Proteins co-purifying with FLAG-tagged wild-type moesin from mouse MLL-ENL leukemia-initiating cells

Mouse leukemia-initiating cells driven by an inducible MLL-ENL fusion were transduced with FLAG-tagged wild-type moesin (MSN) or with an empty vector. Proteins bound to anti-FLAG beads were digested on the beads and compared between the two. Moesin is an ERM (ezrin-radixin-moesin) protein that links the actin cytoskeleton to the plasma membrane, and it has been implicated in leukemia-initiating cell function.

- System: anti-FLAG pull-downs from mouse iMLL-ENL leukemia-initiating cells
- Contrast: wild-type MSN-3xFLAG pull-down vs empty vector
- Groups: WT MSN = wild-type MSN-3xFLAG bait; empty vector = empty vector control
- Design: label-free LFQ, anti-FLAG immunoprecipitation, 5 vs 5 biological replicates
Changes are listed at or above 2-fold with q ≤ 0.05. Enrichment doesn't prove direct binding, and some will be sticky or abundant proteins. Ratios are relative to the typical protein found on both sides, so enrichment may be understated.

Of 1141 proteins tested, 6 were enriched.

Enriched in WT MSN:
symbol	description	factor
Msn	Moesin	45x
Rpl27	Large ribosomal subunit protein eL27	6.7x
Dcaf8	DDB1- and CUL4-associated factor 8	3.1x
Rpl34	Large ribosomal subunit protein eL34	2.9x
Rdx	Radixin	2.6x
Rpl30	Large ribosomal subunit protein eL30	2.5x

Moesin itself, the tagged bait, is by far the most enriched protein; its peptides cannot be told apart from those of the cells' own moesin. Radixin, another ERM family member that can associate with moesin, co-purifies with it. Several large ribosomal subunit proteins are also enriched; ribosomal proteins are frequent non-specific binders in affinity purifications, so their enrichment should be read with caution.